## rpl31 60S ribosomal protein L31 in Xenopus tropicalis [A0A6I8R5M2]

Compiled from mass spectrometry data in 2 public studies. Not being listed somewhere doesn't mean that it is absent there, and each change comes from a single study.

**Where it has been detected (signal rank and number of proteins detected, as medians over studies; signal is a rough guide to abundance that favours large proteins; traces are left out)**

toe tip | no. 490 of 2300 (1 study)
embryo | no. 500 of 1900 (1 study)
back skin | no. 620 of 2100 (1 study)
toe tip with claw | no. 800 of 2100 (1 study)